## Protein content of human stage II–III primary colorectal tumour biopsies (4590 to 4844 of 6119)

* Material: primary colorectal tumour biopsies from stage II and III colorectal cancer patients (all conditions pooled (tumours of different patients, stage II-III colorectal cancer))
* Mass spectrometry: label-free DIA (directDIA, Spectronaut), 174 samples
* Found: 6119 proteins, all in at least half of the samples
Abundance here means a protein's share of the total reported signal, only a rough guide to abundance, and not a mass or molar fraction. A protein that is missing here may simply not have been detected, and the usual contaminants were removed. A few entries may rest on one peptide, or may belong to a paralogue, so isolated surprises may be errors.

| rank | gene | description | share (ppm) |
| --- | --- | --- | --- |
| 4590 | SFSWAP | Splicing factor, suppressor of white-apricot homolog | 40 |
| 4591 | MSH3 | DNA mismatch repair protein Msh3 | 40 |
| 4592 | ZC3H7B | Zinc finger CCCH domain-containing protein 7B | 40 |
| 4593 | AUP1 | Lipid droplet-regulating VLDL assembly factor AUP1 | 40 |
| 4594 | SARS2 | Serine--tRNA ligase, mitochondrial | 40 |
| 4595 | MADD | MAP kinase-activating death domain protein | 40 |
| 4596 | MFSD10 | Major facilitator superfamily domain-containing protein 10 | 40 |
| 4597 | SDC1 | Syndecan-1 | 40 |
| 4598 | IBA57 | Iron-sulfur cluster assembly factor IBA57, mitochondrial | 40 |
| 4599 | RIPK3 | Receptor-interacting serine/threonine-protein kinase 3 | 40 |
| 4600 | VIRMA | Protein virilizer homolog | 40 |
| 4601 | BLOC1S6 | Biogenesis of lysosome-related organelles complex 1 subunit 6 | 40 |
| 4602 | LEFTY2 | Left-right determination factor 2 | 40 |
| 4603 | MISP3 | Uncharacterized protein MISP3 | 40 |
| 4604 | TMED3 | Transmembrane emp24 domain-containing protein 3 | 40 |
| 4605 | RBM15B | Putative RNA-binding protein 15B | 40 |
| 4606 | POLR2C | DNA-directed RNA polymerase II subunit RPB3 | 40 |
| 4607 | OSBPL2 | Oxysterol-binding protein-related protein 2 | 40 |
| 4608 | PTPN12 | Tyrosine-protein phosphatase non-receptor type 12 | 40 |
| 4609 | FECH | Ferrochelatase, mitochondrial | 40 |
| 4610 | ARHGEF11 | Rho guanine nucleotide exchange factor 11 | 40 |
| 4611 | TCAF1 | TRPM8 channel-associated factor 1 | 40 |
| 4612 | DNAH7 | Dynein axonemal heavy chain 7 | 40 |
| 4613 | ENSA | Alpha-endosulfine | 40 |
| 4614 | C1S | Complement C1s subcomponent | 40 |
| 4615 | POU2F2/POU2F1/POU2F3 | POU domain, class 2, transcription factor 2 | 40 |
| 4616 | APOBEC3B | DNA dC->dU-editing enzyme APOBEC-3B | 40 |
| 4617 | SFXN4 | Sideroflexin-4 | 40 |
| 4618 | MGME1 | Mitochondrial genome maintenance exonuclease 1 | 40 |
| 4619 | CYP4F3 | Cytochrome P450 4F3 | 40 |
| 4620 | NFATC2IP | NFATC2-interacting protein | 40 |
| 4621 | DCP1A | mRNA-decapping enzyme 1A | 40 |
| 4622 | ADAP1 | Arf-GAP with dual PH domain-containing protein 1 | 40 |
| 4623 | FMC1 | Protein FMC1 homolog | 40 |
| 4624 | TRIM22 | E3 ubiquitin-protein ligase TRIM22 | 40 |
| 4625 | PGS1 | CDP-diacylglycerol--glycerol-3-phosphate 3-phosphatidyltransferase, mitochondrial | 40 |
| 4626 | OSBPL5 | Oxysterol-binding protein-related protein 5 | 40 |
| 4627 | HECTD1 | E3 ubiquitin-protein ligase HECTD1 | 40 |
| 4628 | PDZD8 | PDZ domain-containing protein 8 | 40 |
| 4629 | NUDT14 | Uridine diphosphate glucose pyrophosphatase NUDT14 | 40 |
| 4630 | SLC26A2 | Sulfate transporter | 40 |
| 4631 | FUCA2 | Plasma alpha-L-fucosidase | 40 |
| 4632 | USP48 | Ubiquitin carboxyl-terminal hydrolase 48 | 40 |
| 4633 | PRKD2 | Serine/threonine-protein kinase D2 | 40 |
| 4634 | NDUFS4 | NADH dehydrogenase [ubiquinone] iron-sulfur protein 4, mitochondrial | 40 |
| 4635 | AIF1 | Allograft inflammatory factor 1 | 40 |
| 4636 | NHP2 | H/ACA ribonucleoprotein complex subunit 2 | 40 |
| 4637 | HIGD2A | HIG1 domain family member 2A, mitochondrial | 39 |
| 4638 | RAPH1 | Ras-associated and pleckstrin homology domains-containing protein 1 | 39 |
| 4639 | FUT3 | 3-galactosyl-N-acetylglucosaminide 4-alpha-L-fucosyltransferase FUT3 | 39 |
| 4640 | UGT8 | 2-hydroxyacylsphingosine 1-beta-galactosyltransferase | 39 |
| 4641 | MMP2 | 72 kDa type IV collagenase | 39 |
| 4642 | EYA3 | Protein phosphatase EYA3 | 39 |
| 4643 | FHIP1B | FHF complex subunit HOOK-interacting protein 1B | 39 |
| 4644 | PCID2 | PCI domain-containing protein 2 | 39 |
| 4645 | GLB1L2 | Beta-galactosidase-1-like protein 2 | 39 |
| 4646 | RPP25L | Ribonuclease P protein subunit p25-like protein | 39 |
| 4647 | IDO1 | Indoleamine 2,3-dioxygenase 1 | 39 |
| 4648 | ARFRP1 | ADP-ribosylation factor-related protein 1 | 39 |
| 4649 | HCLS1 | Hematopoietic lineage cell-specific protein | 39 |
| 4650 | PDZD11 | PDZ domain-containing protein 11 | 39 |
| 4651 | POLR2H | DNA-directed RNA polymerases I, II, and III subunit RPABC3 | 39 |
| 4652 | FASTKD1 | FAST kinase domain-containing protein 1, mitochondrial | 39 |
| 4653 | PTPRG | Receptor-type tyrosine-protein phosphatase gamma | 39 |
| 4654 | PM20D2 | Xaa-Arg dipeptidase | 39 |
| 4655 | MBNL2 | Muscleblind-like protein 2 | 39 |
| 4656 | RARS2 | Probable arginine--tRNA ligase, mitochondrial | 39 |
| 4657 | ARMC8 | Armadillo repeat-containing protein 8 | 39 |
| 4658 | TCF20 | Transcription factor 20 | 39 |
| 4659 | VAMP2 | Vesicle-associated membrane protein 2 | 39 |
| 4660 | SLC27A1 | Long-chain fatty acid transport protein 1 | 39 |
| 4661 | TIA1 | Cytotoxic granule associated RNA binding protein TIA1 | 39 |
| 4662 | ABCD4 | Lysosomal cobalamin transporter ABCD4 | 39 |
| 4663 | MOB4 | MOB-like protein phocein | 39 |
| 4664 | ARMH3 | Armadillo-like helical domain-containing protein 3 | 39 |
| 4665 | POLR2L | DNA-directed RNA polymerases I, II, and III subunit RPABC5 | 39 |
| 4666 | IGLV3-9 | Immunoglobulin lambda variable 3-9 | 39 |
| 4667 | KIF16B | Kinesin-like protein KIF16B | 39 |
| 4668 | DYNLL2 | Dynein light chain 2, cytoplasmic | 39 |
| 4669 | TFF3 | Trefoil factor 3 | 39 |
| 4670 | CHD1L | Chromodomain-helicase-DNA-binding protein 1-like | 39 |
| 4671 | ARIH1 | E3 ubiquitin-protein ligase ARIH1 | 39 |
| 4672 | PGLYRP2 | N-acetylmuramoyl-L-alanine amidase | 39 |
| 4673 | ABLIM1 | Actin-binding LIM protein 1 | 39 |
| 4674 | ASXL2 | Putative Polycomb group protein ASXL2 | 39 |
| 4675 | CLSTN1 | Calsyntenin-1 | 39 |
| 4676 | SHPK | Sedoheptulokinase | 39 |
| 4677 | SAMD9 | Sterile alpha motif domain-containing protein 9 | 39 |
| 4678 | AFF4 | AF4/FMR2 family member 4 | 39 |
| 4679 | MRRF | Ribosome-recycling factor, mitochondrial | 39 |
| 4680 | PPAN | Suppressor of SWI4 1 homolog | 39 |
| 4681 | THEMIS2 | Protein THEMIS2 | 39 |
| 4682 | PEX3 | Peroxisomal biogenesis factor 3 | 39 |
| 4683 | MMRN1 | Multimerin-1 | 39 |
| 4684 | EPB41L5 | Band 4.1-like protein 5 | 39 |
| 4685 | PNKP | Bifunctional polynucleotide phosphatase/kinase | 39 |
| 4686 | CDA | Cytidine deaminase | 39 |
| 4687 | YLPM1 | YLP motif-containing protein 1 | 38 |
| 4688 | IDUA | Alpha-L-iduronidase | 38 |
| 4689 | ARL5B | ADP-ribosylation factor-like protein 5B | 38 |
| 4690 | SULT1C2 | Sulfotransferase 1C2 | 38 |
| 4691 | FGD4 | FYVE, RhoGEF and PH domain-containing protein 4 | 38 |
| 4692 | TASOR | Protein TASOR | 38 |
| 4693 | AKAP12 | A-kinase anchor protein 12 | 38 |
| 4694 | PCYOX1L | Prenylcysteine oxidase 1-like | 38 |
| 4695 | SAA4 | Serum amyloid A-4 protein | 38 |
| 4696 | NENF | Neudesin | 38 |
| 4697 | DBR1 | Lariat debranching enzyme | 38 |
| 4698 | STARD5 | StAR-related lipid transfer protein 5 | 38 |
| 4699 | UBAP2 | Ubiquitin-associated protein 2 | 38 |
| 4700 | BPNT2 | Golgi-resident adenosine 3',5'-bisphosphate 3'-phosphatase | 38 |
| 4701 | RNF123 | E3 ubiquitin-protein ligase RNF123 | 38 |
| 4702 | COQ6 | Ubiquinone biosynthesis monooxygenase COQ6, mitochondrial | 38 |
| 4703 | SRPK2 | SRSF protein kinase 2 | 38 |
| 4704 | MRPS30 | Large ribosomal subunit protein mL65 | 38 |
| 4705 | FAM185A | Protein FAM185A | 38 |
| 4706 | MAP3K20 | Mitogen-activated protein kinase kinase kinase 20 | 38 |
| 4707 | CDC34 | Ubiquitin-conjugating enzyme E2 R1 | 38 |
| 4708 | SPG7 | Mitochondrial inner membrane m-AAA protease component paraplegin | 38 |
| 4709 | CCDC186 | Coiled-coil domain-containing protein 186 | 38 |
| 4710 | ARR3 | Arrestin-C | 38 |
| 4711 | TPRG1L | Tumor protein p63-regulated gene 1-like protein | 38 |
| 4712 | DNAAF5 | Dynein axonemal assembly factor 5 | 38 |
| 4713 | EMC8 | ER membrane protein complex subunit 8 | 38 |
| 4714 | REXO2 | Oligoribonuclease, mitochondrial | 38 |
| 4715 | IFIT5 | Interferon-induced protein with tetratricopeptide repeats 5 | 38 |
| 4716 | RIOX2 | Ribosomal oxygenase 2 | 38 |
| 4717 | TUT7 | Terminal uridylyltransferase 7 | 38 |
| 4718 | SPHK2 | Sphingosine kinase 2 | 38 |
| 4719 | PPIP5K2 | Inositol hexakisphosphate and diphosphoinositol-pentakisphosphate kinase 2 | 38 |
| 4720 | FAM83F | Protein FAM83F | 38 |
| 4721 | ATP12A | Potassium-transporting ATPase alpha chain 2 | 38 |
| 4722 | PGGT1B | Geranylgeranyl transferase type-1 subunit beta | 38 |
| 4723 | KCNAB2 | Voltage-gated potassium channel subunit beta-2 | 38 |
| 4724 | PPL | Periplakin | 38 |
| 4725 | PELO | Protein pelota homolog | 38 |
| 4726 | EHBP1L1 | EH domain-binding protein 1-like protein 1 | 38 |
| 4727 | AGPAT2 | 1-acyl-sn-glycerol-3-phosphate acyltransferase beta | 38 |
| 4728 | ADPRS | ADP-ribosylhydrolase ARH3 | 38 |
| 4729 | STRN4 | Striatin-4 | 38 |
| 4730 | RPP25 | Ribonuclease P protein subunit p25 | 38 |
| 4731 | VPS51 | Vacuolar protein sorting-associated protein 51 homolog | 38 |
| 4732 | MCRIP1 | Mapk-regulated corepressor-interacting protein 1 | 38 |
| 4733 | BIN2 | Bridging integrator 2 | 38 |
| 4734 | THSD4 | Thrombospondin type-1 domain-containing protein 4 | 38 |
| 4735 | PPP1R8 | Nuclear inhibitor of protein phosphatase 1 | 38 |
| 4736 | MON1B | Vacuolar fusion protein MON1 homolog B | 38 |
| 4737 | ARHGAP4 | Rho GTPase-activating protein 4 | 38 |
| 4738 | GIT1 | ARF GTPase-activating protein GIT1 | 38 |
| 4739 | ITPRID2 | Protein ITPRID2 | 38 |
| 4740 | GUCY1A1 | Guanylate cyclase soluble subunit alpha-1 | 38 |
| 4741 | BRAT1 | Integrator complex assembly factor BRAT1 | 38 |
| 4742 | CCNL1 | Cyclin-L1 | 38 |
| 4743 | CNBP | CCHC-type zinc finger nucleic acid binding protein | 38 |
| 4744 | RAB39A | Ras-related protein Rab-39A | 38 |
| 4745 | ACP3 | Prostatic acid phosphatase | 38 |
| 4746 | SMG9 | Nonsense-mediated mRNA decay factor SMG9 | 38 |
| 4747 | ANXA13 | Annexin A13 | 38 |
| 4748 | WDHD1 | WD repeat and HMG-box DNA-binding protein 1 | 37 |
| 4749 | DHCR7 | 7-dehydrocholesterol reductase | 37 |
| 4750 | ITPA | Inosine triphosphate pyrophosphatase | 37 |
| 4751 | GGT1 | Glutathione hydrolase 1 proenzyme | 37 |
| 4752 | RAB12 | Ras-related protein Rab-12 | 37 |
| 4753 | PIK3R1 | Phosphatidylinositol 3-kinase regulatory subunit alpha | 37 |
| 4754 | NUDT19 | Acyl-coenzyme A diphosphatase NUDT19 | 37 |
| 4755 | DDX49 | Probable ATP-dependent RNA helicase DDX49 | 37 |
| 4756 | EIPR1 | EARP and GARP complex-interacting protein 1 | 37 |
| 4757 | WTAP | Pre-mRNA-splicing regulator WTAP | 37 |
| 4758 | ARMT1 | Damage-control phosphatase ARMT1 | 37 |
| 4759 | NHEJ1 | Non-homologous end-joining factor 1 | 37 |
| 4760 | OTC | Ornithine transcarbamylase, mitochondrial | 37 |
| 4761 | DUSP12 | Dual specificity protein phosphatase 12 | 37 |
| 4762 | TRIM4 | E3 ubiquitin-protein ligase TRIM4 | 37 |
| 4763 | SETX | Probable helicase senataxin | 37 |
| 4764 | RPP14 | Ribonuclease P protein subunit p14 | 37 |
| 4765 | NUP37 | Nucleoporin Nup37 | 37 |
| 4766 | PYURF | Protein preY, mitochondrial | 37 |
| 4767 | RPS4Y1 | Small ribosomal subunit protein eS4, Y isoform 1 | 37 |
| 4768 | GNPAT | Dihydroxyacetone phosphate acyltransferase | 37 |
| 4769 | UBR7 | Putative E3 ubiquitin-protein ligase UBR7 | 37 |
| 4770 | CPNE8/CPNE9/CPNE5 | Copine-8 | 37 |
| 4771 | NMNAT3 | Nicotinamide/nicotinic acid mononucleotide adenylyltransferase 3 | 37 |
| 4772 | GCDH | Glutaryl-CoA dehydrogenase, mitochondrial | 37 |
| 4773 | RNF113A | E3 ubiquitin-protein ligase RNF113A | 37 |
| 4774 | CBX8 | Chromobox protein homolog 8 | 37 |
| 4775 | NEMF | Ribosome quality control complex subunit NEMF | 37 |
| 4776 | ME3 | NADP-dependent malic enzyme, mitochondrial | 37 |
| 4777 | C1GALT1C1 | C1GALT1-specific chaperone 1 | 37 |
| 4778 | SLC44A2 | Choline transporter-like protein 2 | 37 |
| 4779 | FAHD2A | Oxaloacetate tautomerase FAHD2A, mitochondrial | 37 |
| 4780 | ABI3 | ABI gene family member 3 | 37 |
| 4781 | ACBD5 | Acyl-CoA-binding domain-containing protein 5 | 37 |
| 4782 | NABP2 | SOSS complex subunit B1 | 37 |
| 4783 | RBM19 | Probable RNA-binding protein 19 | 37 |
| 4784 | ITIH5 | Inter-alpha-trypsin inhibitor heavy chain H5 | 37 |
| 4785 | FUT8 | Alpha-(1,6)-fucosyltransferase | 37 |
| 4786 | METTL16 | RNA N(6)-adenosine-methyltransferase METTL16 | 37 |
| 4787 | CTCF | Transcriptional repressor CTCF | 37 |
| 4788 | HLA-DPA1 | HLA class II histocompatibility antigen, DP alpha 1 chain | 36 |
| 4789 | TRMT1 | tRNA (guanine(26)-N(2))-dimethyltransferase | 36 |
| 4790 | OPTN | Optineurin | 36 |
| 4791 | DCK | Deoxycytidine kinase | 36 |
| 4792 | EARS2 | Nondiscriminating glutamyl-tRNA synthetase EARS2, mitochondrial | 36 |
| 4793 | EZH2 | Histone-lysine N-methyltransferase EZH2 | 36 |
| 4794 | FAM3B | Protein FAM3B | 36 |
| 4795 | SEC14L2 | SEC14-like protein 2 | 36 |
| 4796 | IDH3B | Isocitrate dehydrogenase [NAD] subunit beta, mitochondrial | 36 |
| 4797 | UHRF1 | E3 ubiquitin-protein ligase UHRF1 | 36 |
| 4798 | TACC1 | Transforming acidic coiled-coil-containing protein 1 | 36 |
| 4799 | KCTD14 | BTB/POZ domain-containing protein KCTD14 | 36 |
| 4800 | CTU2 | Cytoplasmic tRNA 2-thiolation protein 2 | 36 |
| 4801 | RIOK2 | Serine/threonine-protein kinase RIO2 | 36 |
| 4802 | PSME4 | Proteasome activator complex subunit 4 | 36 |
| 4803 | PAWR | PRKC apoptosis WT1 regulator protein | 36 |
| 4804 | ECT2 | Protein ECT2 | 36 |
| 4805 | ZG16B | Pancreatic adenocarcinoma up-regulated factor | 36 |
| 4806 | BRD1 | Bromodomain-containing protein 1 | 36 |
| 4807 | USP34 | Ubiquitin carboxyl-terminal hydrolase 34 | 36 |
| 4808 | REL | Proto-oncogene c-Rel | 36 |
| 4809 | ZG16 | Zymogen granule membrane protein 16 | 36 |
| 4810 | CLEC3B | Tetranectin | 36 |
| 4811 | PIK3C3 | Phosphatidylinositol 3-kinase catalytic subunit type 3 | 36 |
| 4812 | NUS1 | Dehydrodolichyl diphosphate synthase complex subunit NUS1 | 36 |
| 4813 | RAB11FIP1 | Rab11 family-interacting protein 1 | 36 |
| 4814 | PLCXD2 | PI-PLC X domain-containing protein 2 | 36 |
| 4815 | ZZEF1 | Zinc finger ZZ-type and EF-hand domain-containing protein 1 | 36 |
| 4816 | MLH1 | DNA mismatch repair protein Mlh1 | 36 |
| 4817 | KDM6A | Lysine-specific demethylase 6A | 36 |
| 4818 | COL7A1 | Collagen alpha-1(VII) chain | 36 |
| 4819 | COX19 | Cytochrome c oxidase assembly protein COX19 | 36 |
| 4820 | PEX16 | Peroxisomal membrane protein PEX16 | 36 |
| 4821 | NLE1 | Notchless protein homolog 1 | 36 |
| 4822 | ULBP2 | UL16-binding protein 2 | 36 |
| 4823 | ARHGAP35 | Rho GTPase-activating protein 35 | 36 |
| 4824 | INTS3 | Integrator complex subunit 3 | 36 |
| 4825 | SCIN | Scinderin | 36 |
| 4826 | HNF4A | Hepatocyte nuclear factor 4-alpha | 36 |
| 4827 | NOP14 | Nucleolar protein 14 | 36 |
| 4828 | DIMT1 | Dimethyladenosine transferase | 36 |
| 4829 | GRTP1 | Growth hormone-regulated TBC protein 1 | 36 |
| 4830 | DTNBP1 | Dysbindin | 36 |
| 4831 | ARHGAP26 | Rho GTPase-activating protein 26 | 36 |
| 4832 | TK1 | Thymidine kinase, cytosolic | 36 |
| 4833 | UNG | Uracil-DNA glycosylase | 35 |
| 4834 | LMF2 | Lipase maturation factor 2 | 35 |
| 4835 | AFAP1L2 | Actin filament-associated protein 1-like 2 | 35 |
| 4836 | DHRS7B | Dehydrogenase/reductase SDR family member 7B | 35 |
| 4837 | TPCN1 | Two pore channel protein 1 | 35 |
| 4838 | TMEM123 | Porimin | 35 |
| 4839 | PIGU | GPI-anchor transamidase component PIGU | 35 |
| 4840 | NUP35 | Nucleoporin NUP35 | 35 |
| 4841 | L2HGDH | L-2-hydroxyglutarate dehydrogenase, mitochondrial | 35 |
| 4842 | NDUFB9 | NADH dehydrogenase [ubiquinone] 1 beta subcomplex subunit 9 | 35 |
| 4843 | TBPL1 | TATA box-binding protein-like 1 | 35 |
| 4844 | SIRT2 | NAD-dependent protein deacetylase sirtuin-2 | 35 |